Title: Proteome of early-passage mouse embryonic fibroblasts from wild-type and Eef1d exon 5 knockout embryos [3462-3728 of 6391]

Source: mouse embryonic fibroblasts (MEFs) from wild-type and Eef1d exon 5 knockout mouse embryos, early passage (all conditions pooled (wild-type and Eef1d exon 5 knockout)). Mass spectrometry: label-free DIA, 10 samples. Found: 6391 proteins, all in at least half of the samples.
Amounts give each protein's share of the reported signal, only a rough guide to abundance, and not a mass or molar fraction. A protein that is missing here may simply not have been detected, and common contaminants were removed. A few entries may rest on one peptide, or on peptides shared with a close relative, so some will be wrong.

{"Gene": "Wdr91", "Accession": "Q7TMQ7", "Share (ppm)": 33, "Seen in": "10/10"}
{"Gene": "Cstf2t", "Accession": "Q8C7E9", "Share (ppm)": 33, "Seen in": "10/10"}
{"Gene": "Rbsn", "Accession": "Q80Y56", "Share (ppm)": 33, "Seen in": "10/10"}
{"Gene": "Med15", "Accession": "Q924H2", "Share (ppm)": 33, "Seen in": "10/10"}
{"Gene": "Cgnl1", "Accession": "Q6AW69", "Share (ppm)": 33, "Seen in": "10/10"}
{"Gene": "Fndc3a", "Accession": "Q8BX90", "Share (ppm)": 33, "Seen in": "10/10"}
{"Gene": "Ivns1abp", "Accession": "Q920Q8", "Share (ppm)": 33, "Seen in": "10/10"}
{"Gene": "Dtnbp1", "Accession": "Q91WZ8", "Share (ppm)": 33, "Seen in": "10/10"}
{"Gene": "Ttc5", "Accession": "Q99LG4", "Share (ppm)": 33, "Seen in": "10/10"}
{"Gene": "Isca2", "Accession": "Q9DCB8", "Share (ppm)": 33, "Seen in": "10/10"}
{"Gene": "Selenoo", "Accession": "Q9DBC0", "Share (ppm)": 33, "Seen in": "10/10"}
{"Gene": "Orc4", "Accession": "O88708", "Share (ppm)": 33, "Seen in": "10/10"}
{"Gene": "Bid", "Accession": "P70444", "Share (ppm)": 33, "Seen in": "10/10"}
{"Gene": "Kif20a", "Accession": "P97329", "Share (ppm)": 33, "Seen in": "10/10"}
{"Gene": "Ahcyl2", "Accession": "Q68FL4", "Share (ppm)": 33, "Seen in": "10/10"}
{"Gene": "Glt8d1", "Accession": "Q6NSU3", "Share (ppm)": 33, "Seen in": "10/10"}
{"Gene": "Dynll2", "Accession": "Q9D0M5", "Share (ppm)": 33, "Seen in": "10/10"}
{"Gene": "Slc9a3r1", "Accession": "Slc9a3r1", "Share (ppm)": 33, "Seen in": "10/10"}
{"Gene": "Fnbp4", "Accession": "Q6ZQ03", "Share (ppm)": 33, "Seen in": "10/10"}
{"Gene": "Coa3", "Accession": "Q9D2R6", "Share (ppm)": 33, "Seen in": "10/10"}
{"Gene": "Osbpl1a", "Accession": "Q91XL9", "Share (ppm)": 33, "Seen in": "10/10"}
{"Gene": "Trmt1l", "Accession": "A2RSY6", "Share (ppm)": 33, "Seen in": "10/10"}
{"Gene": "Gtf2a1", "Accession": "Q99PM3", "Share (ppm)": 33, "Seen in": "10/10"}
{"Gene": "Mlh1", "Accession": "Q9JK91", "Share (ppm)": 33, "Seen in": "10/10"}
{"Gene": "Naga", "Accession": "Q9QWR8", "Share (ppm)": 33, "Seen in": "10/10"}
{"Gene": "Rab39b", "Accession": "Q8BHC1", "Share (ppm)": 33, "Seen in": "10/10"}
{"Gene": "Cog7", "Accession": "Q3UM29", "Share (ppm)": 33, "Seen in": "10/10"}
{"Gene": "Ptpn14", "Accession": "Q62130", "Share (ppm)": 33, "Seen in": "10/10"}
{"Gene": "Recql", "Accession": "Q9Z129", "Share (ppm)": 33, "Seen in": "10/10"}
{"Gene": "Fnbp1", "Accession": "Q80TY0", "Share (ppm)": 33, "Seen in": "10/10"}
{"Gene": "Fabp4", "Accession": "P04117", "Share (ppm)": 33, "Seen in": "10/10"}
{"Gene": "Fut11", "Accession": "Q8BHC9", "Share (ppm)": 33, "Seen in": "10/10"}
{"Gene": "Acad8", "Accession": "Q9D7B6", "Share (ppm)": 33, "Seen in": "10/10"}
{"Gene": "Pwwp3a", "Accession": "Q6DID5", "Share (ppm)": 33, "Seen in": "10/10"}
{"Gene": "Hps6", "Accession": "Q8BLY7", "Share (ppm)": 33, "Seen in": "10/10"}
{"Gene": "Raf1", "Accession": "Q99N57", "Share (ppm)": 33, "Seen in": "10/10"}
{"Gene": "Dennd2b", "Accession": "Q924W7", "Share (ppm)": 33, "Seen in": "10/10"}
{"Gene": "Xab2", "Accession": "Q9DCD2", "Share (ppm)": 33, "Seen in": "10/10"}
{"Gene": "Phf5a", "Accession": "P83870", "Share (ppm)": 32, "Seen in": "10/10"}
{"Gene": "Ovca2", "Accession": "Q9D7E3", "Share (ppm)": 32, "Seen in": "10/10"}
{"Gene": "Shoc2", "Accession": "O88520", "Share (ppm)": 32, "Seen in": "10/10"}
{"Gene": "Ephb2", "Accession": "P54763", "Share (ppm)": 32, "Seen in": "10/10"}
{"Gene": "Armc8", "Accession": "Q9DBR3", "Share (ppm)": 32, "Seen in": "10/10"}
{"Gene": "Nme4", "Accession": "Q9WV84", "Share (ppm)": 32, "Seen in": "10/10"}
{"Gene": "Mrpl17", "Accession": "Q9D8P4", "Share (ppm)": 32, "Seen in": "10/10"}
{"Gene": "Sh3pxd2a", "Accession": "O89032", "Share (ppm)": 32, "Seen in": "10/10"}
{"Gene": "Spc25", "Accession": "Q3UA16", "Share (ppm)": 32, "Seen in": "10/10"}
{"Gene": "Prkaca", "Accession": "P05132", "Share (ppm)": 32, "Seen in": "10/10"}
{"Gene": "Mtpap", "Accession": "Q9D0D3", "Share (ppm)": 32, "Seen in": "10/10"}
{"Gene": "Mfsd5", "Accession": "Q921Y4", "Share (ppm)": 32, "Seen in": "10/10"}
{"Gene": "Ssr3", "Accession": "Q9DCF9", "Share (ppm)": 32, "Seen in": "10/10"}
{"Gene": "Acap2", "Accession": "Q6ZQK5", "Share (ppm)": 32, "Seen in": "10/10"}
{"Gene": "Mocs2", "Accession": "Mocs2", "Share (ppm)": 32, "Seen in": "10/10"}
{"Gene": "Cetn3", "Accession": "O35648", "Share (ppm)": 32, "Seen in": "10/10"}
{"Gene": "Ep300", "Accession": "B2RWS6", "Share (ppm)": 32, "Seen in": "10/10"}
{"Gene": "Notch2", "Accession": "O35516", "Share (ppm)": 32, "Seen in": "10/10"}
{"Gene": "Acot2", "Accession": "Q9QYR9", "Share (ppm)": 32, "Seen in": "10/10"}
{"Gene": "Pdcd2", "Accession": "P46718", "Share (ppm)": 32, "Seen in": "10/10"}
{"Gene": "Npc1", "Accession": "O35604", "Share (ppm)": 32, "Seen in": "10/10"}
{"Gene": "Prepl", "Accession": "Q8C167", "Share (ppm)": 32, "Seen in": "10/10"}
{"Gene": "Klhl20", "Accession": "Q8VCK5", "Share (ppm)": 32, "Seen in": "10/10"}
{"Gene": "Mrpl41", "Accession": "Q9CQN7", "Share (ppm)": 32, "Seen in": "10/10"}
{"Gene": "Micu2", "Accession": "Q8CD10", "Share (ppm)": 32, "Seen in": "10/10"}
{"Gene": "Arfip2", "Accession": "Q8K221", "Share (ppm)": 32, "Seen in": "10/10"}
{"Gene": "Klhl22", "Accession": "Q99JN2", "Share (ppm)": 32, "Seen in": "10/10"}
{"Gene": "Ect2", "Accession": "Q07139", "Share (ppm)": 32, "Seen in": "10/10"}
{"Gene": "Asb6", "Accession": "Q91ZU1", "Share (ppm)": 32, "Seen in": "10/10"}
{"Gene": "Acbd6", "Accession": "Q9D061", "Share (ppm)": 32, "Seen in": "10/10"}
{"Gene": "Exosc4", "Accession": "Q921I9", "Share (ppm)": 32, "Seen in": "10/10"}
{"Gene": "Mrpl11", "Accession": "Q9CQF0", "Share (ppm)": 32, "Seen in": "10/10"}
{"Gene": "Afg3l1", "Accession": "Q920A7", "Share (ppm)": 32, "Seen in": "10/10"}
{"Gene": "Gfpt2", "Accession": "Q9Z2Z9", "Share (ppm)": 32, "Seen in": "10/10"}
{"Gene": "Eif2ak2", "Accession": "Q03963", "Share (ppm)": 32, "Seen in": "10/10"}
{"Gene": "Prkacb", "Accession": "P68181", "Share (ppm)": 32, "Seen in": "10/10"}
{"Gene": "Cdc42ep1", "Accession": "Q91W92", "Share (ppm)": 32, "Seen in": "10/10"}
{"Gene": "Sec14l1", "Accession": "A8Y5H7", "Share (ppm)": 32, "Seen in": "10/10"}
{"Gene": "Rnf40", "Accession": "Q3U319", "Share (ppm)": 32, "Seen in": "10/10"}
{"Gene": "Slc12a9", "Accession": "Q99MR3", "Share (ppm)": 32, "Seen in": "10/10"}
{"Gene": "Klhdc4", "Accession": "Q921I2", "Share (ppm)": 32, "Seen in": "10/10"}
{"Gene": "Ube2d1", "Accession": "P61080", "Share (ppm)": 32, "Seen in": "10/10"}
{"Gene": "Mettl1", "Accession": "Q9Z120", "Share (ppm)": 32, "Seen in": "10/10"}
{"Gene": "Atg2b", "Accession": "Q80XK6", "Share (ppm)": 32, "Seen in": "10/10"}
{"Gene": "Ltv1", "Accession": "Q6NSQ7", "Share (ppm)": 32, "Seen in": "10/10"}
{"Gene": "Ino80c", "Accession": "Q8BHA0", "Share (ppm)": 32, "Seen in": "9/10"}
{"Gene": "Tcaf2", "Accession": "Q921K8", "Share (ppm)": 32, "Seen in": "10/10"}
{"Gene": "Smap", "Accession": "Q9R0P4", "Share (ppm)": 32, "Seen in": "10/10"}
{"Gene": "Vps26b", "Accession": "Q8C0E2", "Share (ppm)": 32, "Seen in": "10/10"}
{"Gene": "Txndc15", "Accession": "Q6P6J9", "Share (ppm)": 32, "Seen in": "10/10"}
{"Gene": "Vasn", "Accession": "Q9CZT5", "Share (ppm)": 32, "Seen in": "10/10"}
{"Gene": "Ndufs5", "Accession": "Q99LY9", "Share (ppm)": 32, "Seen in": "10/10"}
{"Gene": "Crot", "Accession": "Q9DC50", "Share (ppm)": 32, "Seen in": "10/10"}
{"Gene": "Relch", "Accession": "Q148V7", "Share (ppm)": 32, "Seen in": "10/10"}
{"Gene": "Slc39a13", "Accession": "Q8BZH0", "Share (ppm)": 32, "Seen in": "10/10"}
{"Gene": "Ints5", "Accession": "Q8CHT3", "Share (ppm)": 32, "Seen in": "10/10"}
{"Gene": "Wdr37", "Accession": "Q8CBE3", "Share (ppm)": 31, "Seen in": "9/10"}
{"Gene": "Pcnt", "Accession": "P48725", "Share (ppm)": 31, "Seen in": "10/10"}
{"Gene": "Med14", "Accession": "A2ABV5", "Share (ppm)": 31, "Seen in": "10/10"}
{"Gene": "Shcbp1", "Accession": "Q9Z179", "Share (ppm)": 31, "Seen in": "10/10"}
{"Gene": "Smyd3", "Accession": "Q9CWR2", "Share (ppm)": 31, "Seen in": "10/10"}
{"Gene": "Irf2bp1", "Accession": "Q8R3Y8", "Share (ppm)": 31, "Seen in": "10/10"}
{"Gene": "Ube2e3", "Accession": "P52483", "Share (ppm)": 31, "Seen in": "10/10"}
{"Gene": "Pdpk1", "Accession": "Q9Z2A0", "Share (ppm)": 31, "Seen in": "10/10"}
{"Gene": "Ube2s", "Accession": "Q921J4", "Share (ppm)": 31, "Seen in": "10/10"}
{"Gene": "Pdlim4", "Accession": "P70271", "Share (ppm)": 31, "Seen in": "10/10"}
{"Gene": "Rnf14", "Accession": "Q9JI90", "Share (ppm)": 31, "Seen in": "10/10"}
{"Gene": "Rictor", "Accession": "Q6QI06", "Share (ppm)": 31, "Seen in": "10/10"}
{"Gene": "Mettl16", "Accession": "Q9CQG2", "Share (ppm)": 31, "Seen in": "10/10"}
{"Gene": "Mvd", "Accession": "Q99JF5", "Share (ppm)": 31, "Seen in": "10/10"}
{"Gene": "Dck", "Accession": "P43346", "Share (ppm)": 31, "Seen in": "10/10"}
{"Gene": "Anapc16", "Accession": "Q9CPV2", "Share (ppm)": 31, "Seen in": "10/10"}
{"Gene": "Ppp4r2", "Accession": "Q0VGB7", "Share (ppm)": 31, "Seen in": "10/10"}
{"Gene": "Tgm2", "Accession": "P21981", "Share (ppm)": 31, "Seen in": "10/10"}
{"Gene": "Uri1", "Accession": "Q3TLD5", "Share (ppm)": 31, "Seen in": "10/10"}
{"Gene": "Ndufaf1", "Accession": "Q9CWX2", "Share (ppm)": 31, "Seen in": "10/10"}
{"Gene": "Isg20l2", "Accession": "Q3U1G5", "Share (ppm)": 31, "Seen in": "10/10"}
{"Gene": "Morc2a", "Accession": "Q69ZX6", "Share (ppm)": 31, "Seen in": "10/10"}
{"Gene": "Mavs", "Accession": "Q8VCF0", "Share (ppm)": 31, "Seen in": "10/10"}
{"Gene": "Zc3h18", "Accession": "Q0P678", "Share (ppm)": 31, "Seen in": "10/10"}
{"Gene": "Bod1l", "Accession": "E9Q6J5", "Share (ppm)": 31, "Seen in": "10/10"}
{"Gene": "Vrk1", "Accession": "Q80X41", "Share (ppm)": 31, "Seen in": "10/10"}
{"Gene": "Pelo", "Accession": "Q80X73", "Share (ppm)": 31, "Seen in": "10/10"}
{"Gene": "Mak16", "Accession": "Q8BGS0", "Share (ppm)": 31, "Seen in": "10/10"}
{"Gene": "Ndfip2", "Accession": "Q91ZP6", "Share (ppm)": 31, "Seen in": "10/10"}
{"Gene": "Thoc7", "Accession": "Q7TMY4", "Share (ppm)": 31, "Seen in": "10/10"}
{"Gene": "Ube2j2", "Accession": "Q6P073", "Share (ppm)": 31, "Seen in": "10/10"}
{"Gene": "Ehmt2", "Accession": "Q9Z148", "Share (ppm)": 31, "Seen in": "10/10"}
{"Gene": "Tmed4", "Accession": "Q8R1V4", "Share (ppm)": 31, "Seen in": "10/10"}
{"Gene": "Kif14", "Accession": "L0N7N1", "Share (ppm)": 31, "Seen in": "10/10"}
{"Gene": "Palm2", "Accession": "Palm2", "Share (ppm)": 31, "Seen in": "10/10"}
{"Gene": "Ctdsp1", "Accession": "P58466", "Share (ppm)": 31, "Seen in": "10/10"}
{"Gene": "St3gal2", "Accession": "Q11204", "Share (ppm)": 31, "Seen in": "10/10"}
{"Gene": "Trmt10c", "Accession": "Q3UFY8", "Share (ppm)": 31, "Seen in": "10/10"}
{"Gene": "Mfsd10", "Accession": "Q9D2V8", "Share (ppm)": 31, "Seen in": "10/10"}
{"Gene": "Pak1", "Accession": "O88643", "Share (ppm)": 31, "Seen in": "10/10"}
{"Gene": "Ubr1", "Accession": "O70481", "Share (ppm)": 31, "Seen in": "10/10"}
{"Gene": "Dysf", "Accession": "Q9ESD7", "Share (ppm)": 31, "Seen in": "10/10"}
{"Gene": "Hmmr", "Accession": "Q00547", "Share (ppm)": 31, "Seen in": "10/10"}
{"Gene": "Man1b1", "Accession": "A2AJ15", "Share (ppm)": 31, "Seen in": "10/10"}
{"Gene": "B4gat1", "Accession": "Q8BWP8", "Share (ppm)": 31, "Seen in": "10/10"}
{"Gene": "Llgl1", "Accession": "Q80Y17", "Share (ppm)": 31, "Seen in": "10/10"}
{"Gene": "Ints6", "Accession": "Q6PCM2", "Share (ppm)": 31, "Seen in": "10/10"}
{"Gene": "Ythdf2", "Accession": "Q91YT7", "Share (ppm)": 31, "Seen in": "10/10"}
{"Gene": "Rxrb", "Accession": "P28704", "Share (ppm)": 31, "Seen in": "9/10"}
{"Gene": "Nid2", "Accession": "O88322", "Share (ppm)": 31, "Seen in": "10/10"}
{"Gene": "Htatip2", "Accession": "Q9Z2G9", "Share (ppm)": 31, "Seen in": "10/10"}
{"Gene": "Dnaaf5", "Accession": "B9EJR8", "Share (ppm)": 31, "Seen in": "10/10"}
{"Gene": "Ptgis", "Accession": "O35074", "Share (ppm)": 31, "Seen in": "10/10"}
{"Gene": "Tnmd", "Accession": "Q9EP64", "Share (ppm)": 31, "Seen in": "10/10"}
{"Gene": "Ano10", "Accession": "Q8BH79", "Share (ppm)": 31, "Seen in": "10/10"}
{"Gene": "Fam98a", "Accession": "Q3TJZ6", "Share (ppm)": 31, "Seen in": "10/10"}
{"Gene": "Chchd2", "Accession": "Q9D1L0", "Share (ppm)": 31, "Seen in": "10/10"}
{"Gene": "Glrx", "Accession": "Q9QUH0", "Share (ppm)": 31, "Seen in": "10/10"}
{"Gene": "Card19", "Accession": "Q9D1I2", "Share (ppm)": 31, "Seen in": "10/10"}
{"Gene": "Vps8", "Accession": "Q0P5W1", "Share (ppm)": 31, "Seen in": "10/10"}
{"Gene": "Atg5", "Accession": "Q99J83", "Share (ppm)": 30, "Seen in": "10/10"}
{"Gene": "Arl2bp", "Accession": "Q9D385", "Share (ppm)": 30, "Seen in": "10/10"}
{"Gene": "Carmil1", "Accession": "Q6EDY6", "Share (ppm)": 30, "Seen in": "10/10"}
{"Gene": "Vps26c", "Accession": "O35075", "Share (ppm)": 30, "Seen in": "10/10"}
{"Gene": "Tcf25", "Accession": "Q8R3L2", "Share (ppm)": 30, "Seen in": "10/10"}
{"Gene": "Mafg", "Accession": "O54790", "Share (ppm)": 30, "Seen in": "10/10"}
{"Gene": "Prkcb", "Accession": "P68404", "Share (ppm)": 30, "Seen in": "10/10"}
{"Gene": "Cpt1a", "Accession": "P97742", "Share (ppm)": 30, "Seen in": "10/10"}
{"Gene": "Ccn4", "Accession": "O54775", "Share (ppm)": 30, "Seen in": "10/10"}
{"Gene": "Rngtt", "Accession": "O55236", "Share (ppm)": 30, "Seen in": "10/10"}
{"Gene": "Csad", "Accession": "Q9DBE0", "Share (ppm)": 30, "Seen in": "10/10"}
{"Gene": "Hddc2", "Accession": "Q3SXD3", "Share (ppm)": 30, "Seen in": "10/10"}
{"Gene": "Rab4a", "Accession": "P56371", "Share (ppm)": 30, "Seen in": "10/10"}
{"Gene": "Abhd12", "Accession": "Q99LR1", "Share (ppm)": 30, "Seen in": "10/10"}
{"Gene": "Prkca", "Accession": "P20444", "Share (ppm)": 30, "Seen in": "10/10"}
{"Gene": "Stk39", "Accession": "Q9Z1W9", "Share (ppm)": 30, "Seen in": "10/10"}
{"Gene": "Hmgn2", "Accession": "P09602", "Share (ppm)": 30, "Seen in": "10/10"}
{"Gene": "Thoc5", "Accession": "Q8BKT7", "Share (ppm)": 30, "Seen in": "10/10"}
{"Gene": "Sirt1", "Accession": "Q923E4", "Share (ppm)": 30, "Seen in": "10/10"}
{"Gene": "Prmt6", "Accession": "Q6NZB1", "Share (ppm)": 30, "Seen in": "10/10"}
{"Gene": "Tssc4", "Accession": "Q9JHE7", "Share (ppm)": 30, "Seen in": "10/10"}
{"Gene": "Mcfd2", "Accession": "Q8K5B2", "Share (ppm)": 30, "Seen in": "10/10"}
{"Gene": "Ppwd1", "Accession": "Q8CEC6", "Share (ppm)": 30, "Seen in": "10/10"}
{"Gene": "Rprd1b", "Accession": "Q9CSU0", "Share (ppm)": 30, "Seen in": "10/10"}
{"Gene": "Lgals8", "Accession": "Q9JL15", "Share (ppm)": 30, "Seen in": "10/10"}
{"Gene": "Elp4", "Accession": "Q9ER73", "Share (ppm)": 30, "Seen in": "10/10"}
{"Gene": "Akap1", "Accession": "O08715", "Share (ppm)": 30, "Seen in": "10/10"}
{"Gene": "Cask", "Accession": "O70589", "Share (ppm)": 30, "Seen in": "10/10"}
{"Gene": "Prpf38b", "Accession": "Q80SY5", "Share (ppm)": 30, "Seen in": "10/10"}
{"Gene": "Selenom", "Accession": "Q8VHC3", "Share (ppm)": 30, "Seen in": "10/10"}
{"Gene": "Tbc1d13", "Accession": "Q8R3D1", "Share (ppm)": 30, "Seen in": "10/10"}
{"Gene": "Mta2", "Accession": "Q9R190", "Share (ppm)": 30, "Seen in": "10/10"}
{"Gene": "Decr2", "Accession": "Q9WV68", "Share (ppm)": 30, "Seen in": "10/10"}
{"Gene": "Plekhh2", "Accession": "Q8C115", "Share (ppm)": 30, "Seen in": "10/10"}
{"Gene": "Bcas3", "Accession": "Q8CCN5", "Share (ppm)": 30, "Seen in": "9/10"}
{"Gene": "Arfgap1", "Accession": "Q9EPJ9", "Share (ppm)": 30, "Seen in": "10/10"}
{"Gene": "Vps11", "Accession": "Q91W86", "Share (ppm)": 30, "Seen in": "10/10"}
{"Gene": "Timmdc1", "Accession": "Q8BUY5", "Share (ppm)": 30, "Seen in": "10/10"}
{"Gene": "Snrnp27", "Accession": "Q8K194", "Share (ppm)": 30, "Seen in": "10/10"}
{"Gene": "Pik3r4", "Accession": "Q8VD65", "Share (ppm)": 30, "Seen in": "10/10"}
{"Gene": "Gins4", "Accession": "Q99LZ3", "Share (ppm)": 30, "Seen in": "10/10"}
{"Gene": "Ythdc2", "Accession": "B2RR83", "Share (ppm)": 30, "Seen in": "10/10"}
{"Gene": "Ctsc", "Accession": "P97821", "Share (ppm)": 30, "Seen in": "10/10"}
{"Gene": "Parg", "Accession": "O88622", "Share (ppm)": 30, "Seen in": "10/10"}
{"Gene": "Nop16", "Accession": "Q9CPT5", "Share (ppm)": 30, "Seen in": "10/10"}
{"Gene": "Pcdhga4", "Accession": "Q91XY4", "Share (ppm)": 30, "Seen in": "10/10"}
{"Gene": "Slc25a20", "Accession": "Q9Z2Z6", "Share (ppm)": 30, "Seen in": "10/10"}
{"Gene": "Irgm1", "Accession": "Q60766", "Share (ppm)": 30, "Seen in": "10/10"}
{"Gene": "Pecr", "Accession": "Q99MZ7", "Share (ppm)": 30, "Seen in": "10/10"}
{"Gene": "Gkap1", "Accession": "Q9JMB0", "Share (ppm)": 30, "Seen in": "10/10"}
{"Gene": "Zfyve16", "Accession": "Q80U44", "Share (ppm)": 30, "Seen in": "10/10"}
{"Gene": "Aplp2", "Accession": "Q06335", "Share (ppm)": 30, "Seen in": "10/10"}
{"Gene": "Vac14", "Accession": "Q80WQ2", "Share (ppm)": 30, "Seen in": "10/10"}
{"Gene": "Bnip1", "Accession": "Q6QD59", "Share (ppm)": 30, "Seen in": "10/10"}
{"Gene": "Mccc1", "Accession": "Q99MR8", "Share (ppm)": 30, "Seen in": "10/10"}
{"Gene": "Zdhhc13", "Accession": "Q9CWU2", "Share (ppm)": 30, "Seen in": "10/10"}
{"Gene": "Uxs1", "Accession": "Q91XL3", "Share (ppm)": 30, "Seen in": "10/10"}
{"Gene": "Dse", "Accession": "Q8BLI4", "Share (ppm)": 30, "Seen in": "10/10"}
{"Gene": "Git1", "Accession": "Q68FF6", "Share (ppm)": 30, "Seen in": "10/10"}
{"Gene": "Gpat4", "Accession": "Q8K2C8", "Share (ppm)": 30, "Seen in": "10/10"}
{"Gene": "Med18", "Accession": "Q9CZ82", "Share (ppm)": 30, "Seen in": "10/10"}
{"Gene": "Endod1", "Accession": "Q8C522", "Share (ppm)": 30, "Seen in": "10/10"}
{"Gene": "Tbc1d10b", "Accession": "Q8BHL3", "Share (ppm)": 30, "Seen in": "10/10"}
{"Gene": "Rufy1", "Accession": "Q8BIJ7", "Share (ppm)": 30, "Seen in": "10/10"}
{"Gene": "Pfkm", "Accession": "P47857", "Share (ppm)": 30, "Seen in": "10/10"}
{"Gene": "Anp32a", "Accession": "O35381", "Share (ppm)": 29, "Seen in": "10/10"}
{"Gene": "Hibadh", "Accession": "Q99L13", "Share (ppm)": 29, "Seen in": "10/10"}
{"Gene": "Rb1cc1", "Accession": "Q9ESK9", "Share (ppm)": 29, "Seen in": "10/10"}
{"Gene": "Frmd8", "Accession": "Q3UFK8", "Share (ppm)": 29, "Seen in": "10/10"}
{"Gene": "Kctd10", "Accession": "Q922M3", "Share (ppm)": 29, "Seen in": "10/10"}
{"Gene": "Ercc3", "Accession": "P49135", "Share (ppm)": 29, "Seen in": "10/10"}
{"Gene": "Scamp2", "Accession": "Q9ERN0", "Share (ppm)": 29, "Seen in": "10/10"}
{"Gene": "Napg", "Accession": "Q9CWZ7", "Share (ppm)": 29, "Seen in": "10/10"}
{"Gene": "Znhit2", "Accession": "Q9QY66", "Share (ppm)": 29, "Seen in": "10/10"}
{"Gene": "Tra2b", "Accession": "P62996", "Share (ppm)": 29, "Seen in": "10/10"}
{"Gene": "Rad18", "Accession": "Q9QXK2", "Share (ppm)": 29, "Seen in": "10/10"}
{"Gene": "Mtmr2", "Accession": "Q9Z2D1", "Share (ppm)": 29, "Seen in": "10/10"}
{"Gene": "Dst", "Accession": "Q91ZU6", "Share (ppm)": 29, "Seen in": "10/10"}
{"Gene": "Cebpb", "Accession": "P28033", "Share (ppm)": 29, "Seen in": "10/10"}
{"Gene": "Hsdl2", "Accession": "Q2TPA8", "Share (ppm)": 29, "Seen in": "10/10"}
{"Gene": "Cbx1", "Accession": "P83917", "Share (ppm)": 29, "Seen in": "10/10"}
{"Gene": "Syne1", "Accession": "Q6ZWR6", "Share (ppm)": 29, "Seen in": "10/10"}
{"Gene": "Znf385a", "Accession": "Q8VD12", "Share (ppm)": 29, "Seen in": "10/10"}
{"Gene": "Mgrn1", "Accession": "Q9D074", "Share (ppm)": 29, "Seen in": "10/10"}
{"Gene": "Clp1", "Accession": "Q99LI9", "Share (ppm)": 29, "Seen in": "10/10"}
{"Gene": "Endog", "Accession": "O08600", "Share (ppm)": 29, "Seen in": "10/10"}
{"Gene": "Xxylt1", "Accession": "Q3U4G3", "Share (ppm)": 29, "Seen in": "10/10"}
{"Gene": "Sgcd", "Accession": "P82347", "Share (ppm)": 29, "Seen in": "10/10"}
{"Gene": "Nanp", "Accession": "Q9CPT3", "Share (ppm)": 29, "Seen in": "10/10"}
{"Gene": "Galnt7", "Accession": "Q80VA0", "Share (ppm)": 29, "Seen in": "10/10"}
{"Gene": "Mpc2", "Accession": "Q9D023", "Share (ppm)": 29, "Seen in": "10/10"}
{"Gene": "Gpalpp1", "Accession": "Q69ZC8", "Share (ppm)": 29, "Seen in": "10/10"}
{"Gene": "Mrpl10", "Accession": "Q3TBW2", "Share (ppm)": 29, "Seen in": "10/10"}
{"Gene": "Imp4", "Accession": "Q8VHZ7", "Share (ppm)": 29, "Seen in": "10/10"}
{"Gene": "Lactb", "Accession": "Q9EP89", "Share (ppm)": 29, "Seen in": "10/10"}
{"Gene": "Abraxas2", "Accession": "Q3TCJ1", "Share (ppm)": 29, "Seen in": "10/10"}
{"Gene": "Rbbp6", "Accession": "P97868", "Share (ppm)": 29, "Seen in": "10/10"}
{"Gene": "Sncg", "Accession": "Q9Z0F7", "Share (ppm)": 29, "Seen in": "9/10"}
{"Gene": "Arih2", "Accession": "Q9Z1K6", "Share (ppm)": 29, "Seen in": "10/10"}
{"Gene": "Setd6", "Accession": "Q9CWY3", "Share (ppm)": 29, "Seen in": "9/10"}
{"Gene": "Brd2", "Accession": "Q7JJ13", "Share (ppm)": 29, "Seen in": "10/10"}
{"Gene": "Prr12", "Accession": "E9PYL2", "Share (ppm)": 29, "Seen in": "10/10"}
{"Gene": "Trim3", "Accession": "Q9R1R2", "Share (ppm)": 29, "Seen in": "10/10"}
{"Gene": "Scaf8", "Accession": "Q6DID3", "Share (ppm)": 29, "Seen in": "10/10"}
{"Gene": "Mettl6", "Accession": "Q8BVH9", "Share (ppm)": 29, "Seen in": "10/10"}
{"Gene": "Camlg", "Accession": "P49070", "Share (ppm)": 29, "Seen in": "10/10"}
{"Gene": "Tcf12", "Accession": "Q61286", "Share (ppm)": 29, "Seen in": "10/10"}
{"Gene": "Custos", "Accession": "Q3UY34", "Share (ppm)": 29, "Seen in": "10/10"}
{"Gene": "Polrmt", "Accession": "Q8BKF1", "Share (ppm)": 29, "Seen in": "10/10"}
{"Gene": "Kdm2b", "Accession": "Q6P1G2", "Share (ppm)": 29, "Seen in": "8/10"}
{"Gene": "Orc3", "Accession": "Q9JK30", "Share (ppm)": 29, "Seen in": "10/10"}
{"Gene": "Mrpl13", "Accession": "Q9D1P0", "Share (ppm)": 29, "Seen in": "10/10"}
{"Gene": "Smg8", "Accession": "Q8VE18", "Share (ppm)": 29, "Seen in": "10/10"}